# Homo sapiens DKC1 (H/ACA ribonucleoprotein complex subunit DKC1) [O60832] (entries 1 to 260 of 1042)

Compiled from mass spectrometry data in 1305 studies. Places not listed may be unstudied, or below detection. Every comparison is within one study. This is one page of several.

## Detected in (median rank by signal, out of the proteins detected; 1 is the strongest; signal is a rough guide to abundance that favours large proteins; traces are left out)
KYSE-270 cells — #150 of 8300 (1 study)
CHP-212 cells — #87 of 1900 (1 study)
D283 Med cells — #290 of 9600 (1 study)
SU.86.86 cells — #290 of 7900 (1 study)
SNU-C5 cells (Homo sapiens with Escherichia coli) — #350 of 9100 (1 study)
SNU-C5 cells — #360 of 8000 (1 study)
RD cells (Homo sapiens with Enterovirus A71) — #220 of 2600 (1 study)
CD34+ hematopoietic stem/progenitor cells — #380 of 7000 (1 study)
KM12 cells — #350 of 5500 (2 studies, 200 to 500)
N/TERT-1 keratinocytes — #410 of 6900 (1 study)
PSN1 cells — #460 of 8900 (1 study)
urothelial tumoroids — #310 of 3800 (1 study)
naive T cells — #370 of 5400 (1 study)
cultured cancer cells — #460 of 8300 (1 study)
hCMEC/D3 cells — #390 of 5500 (2 studies, 330 to 440)
SW480 and SW620 cells — #330 of 3700 (1 study)
osteosarcoma cells — #460 of 7100 (1 study)
NCI-H1568 cells — #460 of 7200 (1 study)
TT cells — #500 of 8100 (1 study)
AML blasts — #420 of 5800 (2 studies, 380 to 460)
T-ALL cells — #380 of 4800 (2 studies, 270 to 500)
HSC-6 cells — #320 of 3200 (1 study)
CD4+CCR6+ T cells — #400 of 5000 (1 study)
peripheral blood leukocytes — #360 of 4100 (1 study)
acute myeloid leukemia cells — #380 of 4300 (1 study)
T2 cells — #390 of 4700 (1 study)
COR-L24 cells — #540 of 8500 (1 study)
OMM2.3 cells — #340 of 3300 (1 study)
stem cell-derived cerebral organoids — #440 of 5600 (1 study)
K029A cells — #490 of 6600 (1 study)
HMy2.C1R cells — #530 of 7700 (1 study)
ME-1 cells — #460 of 5800 (1 study)
giant cell tumor of bone cells — #510 of 7000 (1 study)
memory T cells — #460 of 5500 (1 study)
prostate tumor orthograft (Homo sapiens with Mus musculus) — #340 of 3000 (1 study)
HaCaT cells (Homo sapiens with Human alphaherpesvirus 1) — #480 of 5800 (1 study)
Flp-In T-REx 293 cells — #570 of 8300 (1 study)
HEK293T cells (Homo sapiens with Severe acute respiratory syndrome coronavirus 2) — #470 of 5200 (1 study)
peripheral blood AML blasts — #480 of 5500 (1 study)
U1 cells (Homo sapiens with Human immunodeficiency virus 1) — #520 of 6400 (1 study)
H4 cells — #470 of 5100 (1 study)
NALM-6 cells — #590 of 8100 (1 study)
MEG-01 cells — #560 of 7300 (2 studies)
mammary xenograft tumor (Homo sapiens with Mus musculus) — #590 of 8100 (1 study)
KG-1 cells — #520 of 6000 (1 study)
SK-N-BE(2) cells (Homo sapiens with Human alphaherpesvirus 3) — #500 of 5600 (1 study)
astrocytes (Homo sapiens with Human immunodeficiency virus 1 with Severe acute respiratory syndrome coronavirus 2) — #500 of 5600 (1 study)
OCI-AML2 cells — #490 of 5200 (2 studies, 250 to 720)
medulloblastoma tumor — #610 of 8300 (1 study)
Kasumi-1 cells — #460 of 4500 (3 studies, 450 to 840)
Flp-In 293 cells — #610 of 7700 (1 study)
astrocytes (Homo sapiens with Severe acute respiratory syndrome coronavirus 2) — #520 of 5600 (1 study)
myospheres — #340 of 2500 (1 study)
urothelial tumor cells — #420 of 3700 (1 study)
1BR3-hTERT cells — #600 of 7400 (1 study)
vertebra bone marrow — #520 of 5400 (1 study)
MCF7 and T47D cells — #610 of 7400 (1 study)
Hep3B2.1-7 cells — #580 of 6600 (1 study)
skin tumor — #580 of 6500 (1 study)
OV231 cells — #610 of 7200 (1 study)
peripheral blood leukemia cells — #540 of 5600 (3 studies, 490 to 590)
SF188 cells — #380 of 2800 (1 study)
GP2d cells — #580 of 6200 (1 study)
LM2 cells — #640 of 7400 (1 study)
mobilized peripheral blood CD34+ cells — #680 of 8300 (1 study)
RS4;11 cells — #570 of 5800 (1 study)
internal thoracic artery endothelial cells — #410 of 3000 (1 study)
iPSC-derived cardiac cells — #620 of 6800 (1 study)
MEL202 R625G-DEG cells — #670 of 7900 (1 study)
RMG-1 cells — #380 of 2500 (1 study)
KMS-34 cells — #520 of 4700 (1 study)
RKO cells — #550 of 5200 (9 studies, middle half 460 to 720)
KCNR cells — #710 of 8700 (1 study)
iPSC-derived retinal pigment epithelium — #670 of 7600 (1 study)
Huh7 cells (Homo sapiens with MERS coronavirus) — #640 of 6900 (1 study)
CD34+ bone marrow cells — #500 of 4100 (1 study)
leukemic stem/progenitor cells — #680 of 7800 (1 study)
TIG-3 cells — #640 of 6700 (1 study)
gastric cancer cell lines — #680 of 7500 (1 study)
LS180 cells — #820 of 11000 (1 study)
CHME3 cells — #490 of 3800 (1 study)
KM12L4a cells — #600 of 5600 (1 study)
Ewing sarcoma xenograft tumors (Homo sapiens with Mus musculus) — #600 of 5600 (1 study)
C3A cells — #480 of 3400 (1 study)
A549-hACE2 cells (Homo sapiens with Severe acute respiratory syndrome coronavirus 2) — #660 of 6700 (1 study)
EOL-1 cells — #620 of 5900 (1 study)
U937 cells — #590 of 5400 (6 studies, 280 to 890)
bone marrow plasma cells — #570 of 4900 (2 studies, 300 to 850)
LNCaP AI cells — #670 of 6700 (1 study)
proximal tubular epithelial cells — #650 of 6400 (1 study)
PEO1 cells — #650 of 6300 (1 study)
SW1990 cells — #690 of 7000 (1 study)
HEL92.1.7 cells — #630 of 5800 (1 study)
HAP1 cells — #700 of 7000 (12 studies, middle half 600 to 810)
PLB-985 cells — #640 of 5900 (1 study)
HCCLM3 cells — #640 of 5800 (1 study)
1321N1 cells — #870 of 11000 (1 study)
293T cells (Homo sapiens with Severe acute respiratory syndrome coronavirus 2) — #730 of 7600 (1 study)
A549-hACE2 cells — #690 of 6700 (1 study)
HEK293 Flp-In cells — #770 of 8400 (1 study)
CD4+ T cells — #610 of 5200 (4 studies, 280 to 1100)
pluripotent stem cells — #640 of 5600 (1 study)
VL-17A cells — #660 of 6100 (1 study)
SNU-423 cells — #690 of 6600 (1 study)
valve interstitial cells — #740 of 7600 (1 study)
Merkel cell carcinoma xenograft tumor (Homo sapiens with Mus musculus) — #880 of 11000 (1 study)
UT-7 cells — #650 of 5900 (1 study)
liver sinusoidal endothelial cells — #710 of 6800 (1 study)
AML cells — #660 of 5800 (4 studies, 630 to 1200)
MDA-MB-231-LM2 cells — #650 of 5600 (1 study)
thymus — #480 of 3100 (1 study)
NUGC cells — #410 of 2200 (1 study)
293T cells — #640 of 5400 (2 studies, 560 to 720)
pancreatic neuroendocrine neoplasm — #730 of 7000 (1 study)
143B cells — #590 of 4500 (1 study)
SEM cells — #800 of 8100 (1 study)
cervical squamous cell carcinoma cells — #700 of 6300 (1 study)
tumor pericytes — #660 of 5600 (1 study)
HMC3 cells — #800 of 8100 (2 studies, 600 to 990)
SW1463 cells — #830 of 8600 (1 study)
NCI-H660 cells — #870 of 9500 (1 study)
SCC-25 cells — #510 of 3300 (1 study)
TEX cells — #740 of 6800 (1 study)
OCI-AML5 cells — #690 of 5900 (1 study)
craniopharyngioma — #540 of 3600 (1 study)
iPSC-derived neuronal cells — #790 of 7600 (1 study)
OE33 cells — #610 of 4600 (2 studies, 420 to 800)
Huh7 cells (Homo sapiens with Severe acute respiratory syndrome coronavirus 2) — #700 of 5900 (2 studies, 630 to 770)
KG-1a cells — #700 of 6000 (1 study)
BxPC-3 cells — #530 of 3300 (3 studies, 520 to 840)
hESC-derived organoids — #770 of 7200 (1 study)
SW620 cells — #650 of 5000 (6 studies, 460 to 920)
SKM-1 cells — #710 of 6000 (1 study)
diffuse intrinsic pontine glioma cells — #470 of 2600 (1 study)
Calu-3 cells — #800 of 7400 (2 studies, 450 to 1100)
SUM159PT cells — #690 of 5600 (6 studies, 370 to 910)
T-REx-293 cells — #780 of 7100 (2 studies, 760 to 800)
Hs 578T cells — #700 of 5600 (2 studies, 680 to 720)
HPB-ALL cells — #530 of 3200 (1 study)
JeKo-1 cells — #700 of 5500 (1 study)
SK-MEL-28 cells — #790 of 7000 (2 studies, 580 to 990)
A549 cells (Homo sapiens with Human adenovirus C serotype 5) — #700 of 5600 (1 study)
SK-N-SH cells — #540 of 3300 (1 study)
low-grade serous ovarian cancer cells — #550 of 3400 (1 study)
NCI-H929 cells — #870 of 8500 (1 study)
SIG-M5 cells — #720 of 5800 (1 study)
neural progenitor cells — #810 of 7300 (3 studies, 700 to 940)
P12-ICHIKAWA cells — #550 of 3300 (1 study)
NB4 cells — #680 of 4900 (2 studies, 610 to 750)
SW480 cells — #780 of 6500 (9 studies, middle half 730 to 1200)
pelvis bone marrow — #720 of 5500 (1 study)
Burkitt lymphoma tumor — #680 of 4900 (1 study)
prostate cancer organoids — #820 of 7100 (1 study)
iPSC-derived neural cells — #890 of 8300 (1 study)
trophectoderm-like cells — #910 of 8600 (1 study)
Calu-3 cells (Homo sapiens with Severe acute respiratory syndrome coronavirus 2) — #850 of 7400 (4 studies, 630 to 1100)
BE(2)-C cells — #730 of 5400 (2 studies, 680 to 780)
CD8+ CAR-T cells — #790 of 6400 (1 study)
HL-60 cells — #670 of 4600 (6 studies, 400 to 1200)
kidney tubular epithelial cells — #950 of 9200 (1 study)
cultured breast cell line — #830 of 6900 (1 study)
BLM cells — #880 of 7700 (1 study)
SD-1 cells — #760 of 5700 (1 study)
ovarian tumor — #860 of 7300 (3 studies, 760 to 1300)
Caco-2 cells (Homo sapiens with Severe acute respiratory syndrome coronavirus 2) — #710 of 5100 (4 studies, 570 to 1100)
MelJuSo cells — #720 of 5000 (2 studies, 570 to 860)
SeAx cells — #600 of 3500 (1 study)
pericytes — #820 of 6500 (1 study)
pancreatic cancer cells — #800 of 6300 (3 studies, 180 to 960)
embryonic stem cells — #860 of 7100 (6 studies, 410 to 1300)
intermediate monocytes — #650 of 4100 (1 study)
SK-MEL-147 cells — #910 of 8000 (1 study)
NLF cells — #610 of 3600 (1 study)
KBM-7 cells — #890 of 7500 (1 study)
A549-ACE2 cells (Homo sapiens with Severe acute respiratory syndrome coronavirus 2) — #780 of 5700 (3 studies, 490 to 1100)
Huh7 xenograft tumor (Homo sapiens with Mus musculus) — #680 of 4400 (1 study)
SK-N-SH cells (Homo sapiens with Japanese encephalitis virus) — #580 of 3200 (1 study)
endometrium — #650 of 4000 (1 study)
choroid plexus organoids — #820 of 6300 (1 study)
MM.1S cells — #780 of 5600 (8 studies, middle half 580 to 1000)
A549-ACE2 cells (Homo sapiens with Severe acute respiratory syndrome-related coronavirus) — #790 of 5700 (1 study)
iPSC-derived endothelial cells — #860 of 6700 (1 study)
A1847 cells — #700 of 4400 (1 study)
BT-549 cells — #810 of 5900 (4 studies, 540 to 1200)
metastatic pancreatic ductal adenocarcinoma tumor — #880 of 7000 (1 study)
prostate cancer cells — #710 of 4500 (4 studies, 390 to 940)
RPMI-8226 cells — #830 of 6200 (2 studies, 620 to 1000)
A549 cells (Homo sapiens with Simian adenovirus Y25 with Severe acute respiratory syndrome coronavirus 2) — #850 of 6400 (1 study)
Mono-Mac-6 cells — #820 of 6000 (1 study)
MCF7-TR cells — #600 of 3100 (1 study)
NBL-S cells — #660 of 3900 (1 study)
OVCAR-3 cells — #990 of 8700 (2 studies, 680 to 1300)
LS1034 cells — #950 of 7900 (1 study)
SET-2 cells — #820 of 5900 (1 study)
H9 embryonic stem cells — #720 of 4600 (1 study)
OVCAR-8 cells — #830 of 6000 (3 studies, 540 to 880)
B-ALL cells — #460 of 1800 (1 study)
SCaBER cells — #790 of 5400 (1 study)
ovarian clear cell carcinoma cells — #850 of 6100 (1 study)
A549-ACE2 cells — #820 of 5700 (3 studies, 480 to 1000)
glioma stem cells — #920 of 7000 (3 studies, 500 to 1600)
HEK293T cells (Homo sapiens with Human immunodeficiency virus 1) — #310 of 800 (1 study)
MKN cells — #520 of 2200 (1 study)
PL-21 cells — #830 of 5700 (1 study)
HEK293T cells — #770 of 4900 (49 studies, middle half 540 to 1200)
RC-K8 cells — #970 of 7800 (1 study)
tumor — #870 of 6200 (1 study)
colorectal cancer organoids — #870 of 6200 (3 studies, 570 to 1000)
HT-29 cells — #940 of 7100 (6 studies, 150 to 1000)
GAMG cells — #930 of 7000 (2 studies, 720 to 1100)
lentoid bodies — #1000 of 8700 (1 study)
HT-1080 cells — #790 of 5000 (5 studies, 290 to 1300)
ML-2 cells — #850 of 5800 (1 study)
CCRF-CEM cells — #670 of 3600 (1 study)
SH-SY5Y cells — #940 of 7100 (16 studies, middle half 820 to 1000)
C-28/I2 cells — #690 of 3800 (1 study)
HCT116 cells — #810 of 5300 (33 studies, middle half 640 to 1000)
A431 cells — #1000 of 7900 (3 studies, 820 to 1400)
Huh7 cells — #940 of 7000 (12 studies, middle half 770 to 1100)
OMM2.5 cells — #650 of 3400 (1 study)
Jurkat cells — #860 of 5900 (18 studies, middle half 700 to 1200)
NCI-H1975 cells — #830 of 5500 (2 studies, 750 to 910)
imBMEP-A cells — #660 of 3500 (1 study)
MOLT-16 cells — #650 of 3400 (1 study)
A375 cells — #870 of 5900 (14 studies, middle half 660 to 1300)
VCaP cells — #890 of 6300 (2 studies, 250 to 1500)
induced pluripotent stem cells — #950 of 7000 (20 studies, middle half 660 to 1100)
K562 cells — #870 of 5900 (24 studies, middle half 590 to 1100)
endothelial cells — #590 of 2700 (2 studies, 550 to 630)
MKL-1 cells (Homo sapiens with Merkel cell polyomavirus) — #710 of 3900 (1 study)
OPM-2 cells — #1000 of 8100 (1 study)
MD55A3 cells — #1000 of 7700 (1 study)
iPSC-derived astrocytes (Homo sapiens with JC polyomavirus) — #1000 of 7600 (1 study)
MM6 cells — #890 of 5900 (1 study)
Panc 10.05 cells — #850 of 5500 (1 study)
BT40 cells — #780 of 4600 (1 study)
HepG2 cells — #880 of 5800 (21 studies, middle half 800 to 1100)
THP-1 cells — #790 of 4600 (18 studies, middle half 690 to 900)
SKOV3-IP1 cells — #920 of 6300 (1 study)
QBI-293 cells — #970 of 7000 (1 study)
urothelial cells (Homo sapiens with BK polyomavirus) — #1000 of 7500 (1 study)
MIA PaCa-2 cells — #840 of 5200 (12 studies, middle half 650 to 1100)
THP-1 cells (Homo sapiens with Semliki Forest virus) — #820 of 4900 (1 study)
SK-N-SH cells (Homo sapiens with West Nile virus) — #660 of 3200 (1 study)
HepAD38 cells — #780 of 4400 (1 study)
colon cancer cells — #920 of 6100 (1 study)
urothelial cells — #1000 of 7500 (1 study)
SK-HEP-1 cells — #710 of 3600 (1 study)
LM3 cells — #850 of 5300 (1 study)
DLD-1 cells — #730 of 3800 (9 studies, middle half 660 to 980)
MAST109 cells — #1100 of 8700 (1 study)
A673 cells — #910 of 5900 (2 studies, 740 to 1100)
pelvis — #870 of 5400 (1 study)
fibroblasts (Homo sapiens with Human betaherpesvirus 5) — #980 of 6900 (1 study)
HEL cells — #880 of 5500 (1 study)
hepatic stellate cells — #950 of 6400 (1 study)
neuroblastoma cells — #620 of 2700 (2 studies, 590 to 640)
lymphoma cell lines — #1100 of 9100 (1 study)
3D bone model — #690 of 3300 (1 study)
PeTa cells — #720 of 3700 (1 study)